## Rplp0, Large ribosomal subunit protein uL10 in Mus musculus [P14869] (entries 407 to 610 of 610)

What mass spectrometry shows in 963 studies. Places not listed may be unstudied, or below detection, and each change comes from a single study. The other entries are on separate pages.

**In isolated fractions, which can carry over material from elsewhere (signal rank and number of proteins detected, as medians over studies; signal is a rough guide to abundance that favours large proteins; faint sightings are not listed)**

• splenic dendritic cells, plasma membrane — #110 of 1400 (1 study)
• bone marrow, membranes — #280 of 8500 (1 study)
• embryonic tissues, ribosomes — #75 of 570 (1 study)
• intestinal organoids, mitochondria — #170 of 2700 (1 study)
• hepatic stellate cells, cytosol — #180 of 3100 (1 study)
• testis, 80S ribosomes — #120 of 1400 (1 study)
• retina photoreceptor segments, photoreceptor segments — #190 of 3000 (1 study)
• small intestinal epithelial cells, membranes — #270 of 6400 (1 study)
• forebrain, ribosome-enriched fraction — #68 of 400 (1 study)
• kidney, ribosomes — #60 of 310 (1 study)
• GT1-7 cells, light organelle pellet — #200 of 3500 (1 study)
• spinal cord, insoluble fraction — #210 of 3800 (1 study)
• embryonic fibroblasts, culture medium — #170 of 2300 (2 studies, 160 to 180)
• MIN6 cells, extracellular vesicles — #120 of 1100 (1 study)
• brain, pericentric heterochromatin — #190 of 2800 (1 study)
• brown adipocytes, mitochondria — #210 of 3200 (1 study)
• heart, decellularized extracellular matrix — #190 of 2600 (1 study)
• liver, cytoplasm — #300 of 6600 (1 study)
• cortical cultures, culture medium — #190 of 2500 (1 study)
• liver, membranes — #240 of 3500 (1 study)
• cerebral cortex, cytosol — #380 of 8200 (1 study)
• C2C12 cells, nucleus — #320 of 5800 (1 study)
• E0771 LM2 cells, plasma membrane — #260 of 3300 (1 study)
• pancreas, extracellular matrix-enriched fraction — #160 of 1200 (1 study)
• RAW264.7 cells, culture medium — #120 of 680 (1 study)
• cerebral cortex, synaptic fraction — #190 of 1700 (1 study)
• cortical neuron soma, soma — #370 of 5800 (1 study)
• lung, nuclear extract — #410 of 7400 (1 study)
• T-cell blasts, T-cell immunological synaptosomes — #280 of 3300 (1 study)
• cytotoxic T cells, culture medium — #160 of 1000 (1 study)
• liver, mitochondria — #240 of 2200 (5 studies, 120 to 410)
• embryonic fibroblasts, cytoplasm — #230 of 2000 (1 study)
• induced regulatory T cells, cell surface — #250 of 2400 (1 study)
• T-cell blasts, exosomes — #290 of 3100 (1 study)
• hippocampus, cytosol — #460 of 7800 (1 study)
• retina outer nuclear layer, outer nuclear layer — #300 of 3200 (1 study)
• primary hepatocytes, insoluble fraction — #250 of 2200 (1 study)
• cancer-associated fibroblasts, culture medium — #320 of 3400 (1 study)
• cortical cultures, culture medium (Mus musculus with Human alphaherpesvirus 1) — #270 of 2600 (1 study)
• hepatocytes, culture medium — #200 of 1400 (1 study)
• hepatic stellate cells, membranes — #340 of 3900 (1 study)
• C2C12 myotubes, culture medium — #190 of 1200 (1 study)
• SCLC cells, extracellular vesicles — #270 of 2300 (1 study)
• heart, membranes — #350 of 3800 (2 studies, 270 to 440)
• astrocytes, culture medium — #340 of 3400 (1 study)
• Neuro-2a cells, insoluble fraction — #160 of 800 (1 study)
• pancreatic cancer cells, culture medium — #310 of 2800 (1 study)
• embryonic fibroblasts, chromatin gradient fraction 3 — #190 of 990 (1 study)
• MC3T3-E1 osteoblasts, extracellular vesicles — #150 of 650 (1 study)
• MH-S cells, extracellular vesicles — #390 of 4300 (1 study)
• brown adipose tissue, mitochondria — #310 of 2700 (2 studies, 270 to 350)
• liver, pericentric heterochromatin — #280 of 2100 (1 study)
• kidney, nuclear extract — #520 of 7200 (1 study)
• tail tendon, soluble fraction — #310 of 2600 (1 study)
• Renca cells, extracellular vesicles — #180 of 840 (1 study)
• embryonic fibroblasts, chromatin gradient fraction 4 — #280 of 1900 (1 study)
• 9091 pancreatic cancer cells, culture medium — #340 of 2700 (1 study)
• lung, soluble fraction — #280 of 1900 (1 study)
• dermal microvascular endothelial cells, extracellular vesicles — #370 of 3300 (1 study)
• pluripotent stem cells, chromatin — #480 of 5600 (1 study)
• lung, extracellular vesicles — #340 of 2600 (1 study)
• retina, membranes — #340 of 2600 (2 studies, 130 to 540)
• pancreas, peptide fraction (molecular weight cut-off filtrate) — #150 of 510 (1 study)
• striatum, synaptic membranes — #360 of 3000 (1 study)
• T cells, extracellular vesicles — #170 of 620 (1 study)
• TKE2 cells, extracellular vesicles — #240 of 1200 (1 study)
• iKras PDAC cells, OOPS organic phase — #360 of 2600 (1 study)
• brain endothelial cells, extracellular vesicles — #510 of 4900 (1 study)
• bone marrow-derived macrophages, culture medium — #250 of 1200 (1 study)
• 8661 pancreatic cancer cells, culture medium — #380 of 2600 (1 study)
• embryonic stem cells, acid-extracted histones — #260 of 1200 (1 study)
• Tm1 cells, culture medium — #230 of 940 (1 study)
• skeletal muscle, insoluble fraction — #320 of 1800 (1 study)
• heart left ventricle, soluble fraction — #490 of 3800 (1 study)
• hippocampus, synaptosomes — #440 of 3100 (5 studies, 270 to 730)
• embryonic stem cells, nuclear extract — #460 of 3200 (2 studies, 450 to 470)
• primary hepatocytes, culture medium — #450 of 2900 (1 study)
• brain, synaptic vesicles — #470 of 3100 (1 study)
• bone marrow c-Kit+ cells, culture medium — #270 of 1000 (1 study)
• lung, insoluble fraction — #380 of 2000 (1 study)
• cytotoxic T cells, extracellular vesicles — #340 of 1500 (1 study)
• RAW264.7 cells, phagosomes — #460 of 2800 (1 study)
• hippocampus, P2 membrane fraction — #470 of 2900 (1 study)
• prefrontal cortex, synaptic membranes — #500 of 3100 (1 study)
• MC38 cells, culture medium — #380 of 1800 (1 study)
• brain endothelial cells, culture medium — #420 of 2000 (1 study)
• cerebellum, synaptic membranes — #510 of 3000 (1 study)
• brain, mitochondria — #450 of 2400 (1 study)
• embryonic fibroblasts, chromatin gradient fraction 2 — #420 of 1900 (1 study)
• iKras PDAC cells, RNA-bound proteins (OOPS interface) — #500 of 2600 (1 study)
• bone marrow neutrophils, neutrophil extracellular traps (Mus musculus with SFTS virus) — #630 of 4200 (1 study)
• cerebral cortex, synaptosomes — #780 of 6400 (2 studies, 680 to 890)
• skeletal muscle, myofibrillar fraction — #320 of 1100 (1 study)
• heart, mitochondria — #440 of 2000 (3 studies, 350 to 660)
• striatum, synaptosomes — #880 of 7800 (1 study)
• bone marrow-derived macrophages, phagosomes — #460 of 2100 (1 study)
• hippocampus, soluble fraction — #390 of 1500 (1 study)
• kidney, extracted fraction — #500 of 2300 (1 study)
• reprogrammed hepatocytes, culture medium — #430 of 1700 (1 study)
• bone marrow neutrophils, neutrophil extracellular traps — #710 of 4600 (1 study)
• B16-F10 cells, extracellular vesicles — #410 of 1500 (1 study)
• epiblast stem cells, chromatin — #670 of 4000 (1 study)
• hippocampus, synaptic membranes — #580 of 2900 (1 study)
• cultured cancer cell lines, extracellular vesicles — #400 of 1400 (1 study)
• liver, post-nuclear supernatant — #740 of 3800 (1 study)
• primary myoblasts, cytoplasm — #900 of 3800 (1 study)
• embryonic stem cells, chromatin — #1100 of 6100 (2 studies, 420 to 1800)
• brain, membranes — #940 of 3900 (3 studies, 780 to 1100)
• brain and spinal cord, myelin — #990 of 4400 (1 study)
• skeletal muscle, soluble fraction — #900 of 3100 (1 study)
• gastrocnemius muscle, soluble fraction — #1100 of 4300 (1 study)
• early differentiated embryonic stem cells, chromatin — #1100 of 4200 (1 study)
• brain microvessels, microvascular fragments — #1800 of 9100 (1 study)

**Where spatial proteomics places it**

• ribosome — kidney, liver, tibialis anterior muscle

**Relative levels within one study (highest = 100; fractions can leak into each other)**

• blastocyst 100, morula 59, germinal vesicle oocytes 20, 8-cell embryo 18, down to 2-cell embryo 10
• liver 100, kidney 57, brain 38
• intestinal crypt (Paneth cell-enriched) 100, intestinal villus 34, intestinal smooth muscle 20
• thymus 100, spleen 83, lung 32, kidney 13
• blastocyst 100, morula 60, 8-cell embryo 38, MII oocytes 25, down to late 2-cell embryo 16
• liver 100, kidney 77, brain 37
• bone marrow 100, spleen 95, liver 93, stomach 66, down to small intestine 12
• paw skin 100, dorsal root ganglion 81, sciatic nerve 24, dorsal spinal cord 23
• fractions of neural stem cells: cytosol 100, whole 59, nucleus 25
• cone photoreceptors 100, retina 76, rod photoreceptors 45
• fractions of 4T1 cells: 2800 g pellet 100, large extracellular vesicles 59, small extracellular vesicles 53, blebbisomes 38, down to motile vesicles 3

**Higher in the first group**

• mouse oocytes and preimplantation embryos | 8-cell embryo vs 4-cell embryo | 2-fold (n=3)
• aorta of Ldlr-deficient mice | high-fat diet vs regular chow diet, 6 months | 2.2-fold (n=4)
• primary B cells from mouse lymph nodes, activated in culture | LPS + IL-4 stimulation vs naive | 2.2-fold (n=3)
• primary B cells from mouse lymph nodes | activated vs naive | 2.8-fold (n=3)
• CD19+ B cells sorted from lymph nodes of adult C57BL/6 mice | LPS and IL-4 (24 h) vs naive | 2.1-fold (n=3)
• B cells purified from lymph nodes of adult C57BL/6 mice | anti-CD40 (40 h) vs naive | 1.6-fold (n=3)
• B cells purified from lymph nodes of adult C57BL/6 mice | anti-IgM (40 h) vs naive | 2.2-fold (n=3)
• B cells purified from lymph nodes of adult C57BL/6 mice | anti-IgM + anti-CD40 (40 h) vs naive | 2.4-fold (n=3)
• B cells purified from lymph nodes of adult C57BL/6 mice | anti-IgM + anti-CD40 + IL-4 (40 h) vs naive | 2.1-fold (n=3)
• B cells purified from lymph nodes of adult C57BL/6 mice | anti-IgM + IL-4 (40 h) vs naive | 1.7-fold (n=3)
• blastocysts from C57BL/6J female x PWK/PhJ male mice, cultured in vitro from 8-cell embryos vs full-grown oocytes of C57BL/6J female mice | blastocyst vs full-grown oocyte | 3.4-fold (n=2)
• membrane fraction of bone marrow cells from INR leukemic mice co-cultured with bone marrow endothelial cells | Compound 27 Elovl1 inhibitor (7 days) vs vehicle | 1.7-fold (n=3)
• cochleae of male BALB/c mice vs cochleae of adult male BALB/c mice | neonatal vs normal-hearing adult | 2.8-fold (n=3)
• corpus callosum of mice | lysolecithin lesion at 7 dpi vs no injection | 3.3-fold (n=4)
• corpus callosum of mice | lysolecithin lesion at 14 dpi vs no injection | 2.4-fold (n=5)
• epididymal visceral white adipose tissue of mice | 8 weeks high-fat diet vs 8 weeks regular chow | 1.5-fold (n=5)
• epididymal visceral white adipose tissue of mice | 4 weeks high-fat diet then 4 weeks chow vs 8 weeks regular chow | 1.5-fold (n=5)
• heart tissue of mice | heterozygous Chchd10 mutant knock-in vs wild type | 1.5-fold (n=4)
• mitochondria isolated from liver of adult C3H/HeJ mice | DEN-induced tumor vs saline-treated liver | 1.8-fold (n=8)
• mitochondria isolated from liver of adult C3H/HeJ mice | DEN-induced tumor vs nontumor tissue of DEN-treated mice | 1.7-fold (n=9)
• liver of BALB/c nude mice | SEKI melanoma xenograft cachexia vs tumour-free controls, females | 1.3-fold (n=2)
• cultured primary mouse mast cells | IgE, IL-4 and IL-33 vs untreated | 1.5-fold (n=4)
• mouse oocytes and pre-implantation embryos, zona pellucida removed | morula vs 8-cell embryo | 3.2-fold (n=2)
• mouse oocytes and preimplantation embryos | morula vs 8-cell embryo | 1.6-fold (n=3)
• naive CD4+ T cells purified from spleens of mice | 24 h activation with anti-CD3/CD28 vs resting, young mice | 1.9-fold (n=3)
• mouse NIH/3T3 fibroblasts | cycloheximide vs control | 1.7-fold (n=4)
• right ventricle of mice | Pkp2 conditional knockout vs control | 1.3-fold (n=5)
• flow-sorted splenic CD4+ T cells from Plasmodium chabaudi-infected mice at day 6 of infection | activated (CD11a-positive) vs control (CD11a-negative) CD4+ T cells, in P2rx7 knockout mice | 1.5-fold (n=3)
• superior mesenteric artery of 14-week-old mice | smooth muscle-specific LRP1 knockout vs wild type | 1.6-fold (n=4)

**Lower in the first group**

• primary B cells from mouse lymph nodes, activated in culture | rapamycin vs no rapamycin, both with anti-IgM + anti-CD40 + IL-4 | 1.6-fold (n=3)
• conditioned medium (secretome) of cultured wild-type mouse bone marrow-derived macrophages | M1 polarisation vs M0, wild-type macrophages | 1.5-fold (n=4)
• brain of C57BL/6J mice | 4 weeks vs 1 week of age | 1.8-fold (n=9)
• crude synaptic vesicle fraction from brains of mice | 3 months vs 1 month old, wild type | 1.5-fold (n=3)
• brown adipose tissue of mice | 12 weeks high-fat diet vs chow diet, in wild type | 1.3-fold (n=4)
• decellularized extracellular matrix of colon from mice | DSS colitis day 80 vs healthy | 2.7-fold (n=5)
• EpCAM+ colonic epithelial cells sorted from distal colon of C57BL/6 mice | wild-type C. rodentium-attached cells (6 dpi) vs uninfected | 1.3-fold (n=3)
• EpCAM+ colonic epithelial cells sorted from distal colon of C57BL/6 mice | CRM12 C. rodentium-attached cells (6 dpi) vs uninfected | 1.4-fold (n=3)
• EpCAM+ colonic epithelial cells sorted from distal colon of C57BL/6 mice | C. rodentium-attached vs non-attached cells, CRM12 infection at 6 dpi | 1.6-fold (n=3)
• cultured mouse cells with mutant ZNG1 vs cultured mouse cells with wild-type ZNG1 | ZNG1 mutant vs wild type, both with Beng50 | 1.6-fold (n=4)
• mouse embryonic fibroblasts and early iPSC colonies during reprogramming with Yamanaka factors | CYLD-deficient vs wild-type, day 3 of reprogramming | 1.6-fold (n=3)
• conditioned Opti-MEM medium (secretome) of doxycycline-induced Cas9 mouse embryonic fibroblasts | Dmxl1 and Dmxl2 double knockout vs control sgRNA | 1.7-fold (n=5)
• chromatin purified by SPACE from 46C mouse embryonic stem cells | 2i + LIF medium vs serum + LIF medium | 1.6-fold (n=2)
• neutrophils differentiated from mouse Hoxb8 cells for 4 days vs mouse Hoxb8 cell-derived progenitors, before differentiation | day 4 neutrophils vs day 0 progenitors, control cells | 2.2-fold (n=3)
• inguinal white adipose tissue of adult male C57BL/6J mice | high-fat diet-induced obesity vs chow-fed control | 2.2-fold (n=5)
• whole lenses of postnatal day 30 C57BL/6J mice vs whole lenses of postnatal day 1 C57BL/6J mice | postnatal day 30 vs postnatal day 1, wild type | 1.4-fold (n=3)
• matrix vesicles isolated from extracellular matrix of MC3T3-E1 mouse osteoblast cultures | day 21 vs day 7 of osteogenic differentiation | 8.7-fold (n=3)
• neocortex lysate of CD-1 mice | E15.5 vs E14 | 1.5-fold (n=3)
• sorted blood reticulocytes of mice | Maea conditional knockout (Vav1-Cre) vs wild type | 1.4-fold (n=2)
• back skin of mice | old vs young | 1.5-fold (n=4)

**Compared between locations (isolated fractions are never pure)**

• Mus musculus 4T1 cells | big EVs vs small EVs | 2.6-fold higher (n=3)
• extracellular vesicles from mouse 4T1 breast cancer cells | MoVes vs small EVs | 14-fold lower (n=3)
• extracellular vesicles from mouse 4T1 breast cancer cells | MoVes vs large EVs | 21-fold lower (n=3)
• Mus musculus | brain capillary fraction vs whole brain lysate | 1.7-fold higher (n=4)
• Mus musculus | isolated brain endothelial cells vs full brain tissue | 1.8-fold higher (n=4)
• Mus musculus | dorsal spinal cord vs dorsal root ganglia | 3.6-fold lower (n=6)
• laser-capture microdissected regions of mouse small intestine | crypt region (Paneth cell-enriched) vs villi | 2.7-fold higher (n=3)
• laser-capture microdissected regions of mouse small intestine | crypt region (Paneth cell-enriched) vs smooth muscle | 5.3-fold higher (n=3)
• Mus musculus | kidney vs brain | 1.5-fold higher (n=2)
• Mus musculus | kidney vs brain | 2.1-fold higher (n=2)
• Mus musculus nuclear extract | kidney vs liver, ZT4 | 2.6-fold lower (n=3)
• Mus musculus nuclear extract | kidney vs liver, ZT7 | 2.7-fold lower (n=3)
• Mus musculus nuclear extract | kidney vs liver, ZT10 | 2.6-fold lower (n=3)
• Mus musculus | liver vs kidney | 1.3-fold higher (n=4)
• Mus musculus | liver vs brain | 2.7-fold higher (n=2)
• Mus musculus | lung vs kidney | 2.1-fold higher (n=3)
• Mus musculus nuclear extract | lung vs liver, ZT7 | 2.7-fold lower (n=3)
• Mus musculus nuclear extract | lung vs liver, ZT10 | 2.8-fold lower (n=3)
• mouse neural stem cells | nucleus vs whole cell input | 2.3-fold lower (n=4)
• mouse neural stem cells | nucleus vs cytosol | 3.9-fold lower (n=4)
• Mus musculus | outer nuclear layer vs photoreceptor segments, in control mice | 2.1-fold lower (n=6)
• myosin-heavy-chain-immunolabeled, laser-microdissected skeletal muscle fibers from soleus and tibialis anterior of wild-type mice | type IIa vs type I fibers | 2-fold lower (n=13)
• myosin-heavy-chain-immunolabeled, laser-microdissected skeletal muscle fibers from soleus and tibialis anterior of wild-type mice | type IIb vs type I fibers | 1.6-fold lower (n=15)
• myosin-heavy-chain-immunolabeled, laser-microdissected skeletal muscle fibers from soleus and tibialis anterior of wild-type mice | type IIx vs type I fibers | 2.3-fold lower (n=13)
• Mus musculus T-cell blasts | TIS vs parental cell lysate | 2.4-fold lower (n=3)
• Mus musculus T-cell blasts | exosomes vs parental cell lysate | 1.6-fold lower (n=3)

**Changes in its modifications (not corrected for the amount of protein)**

• Y24 phosphorylation (P14869): mouse NMuMG mammary epithelial cells stably expressing the indicated construct | Fgfr2 lacking exon 18 overexpression vs GFP | quantified only in Fgfr2-dE18 (n=4)
• Y24 phosphorylation (P14869): mouse NMuMG mammary epithelial cells stably expressing the indicated construct | Fgfr2 lacking exon 18 fused to Bicc1 vs full-length Fgfr2 fused to Bicc1 | 3.3-fold higher (n=3)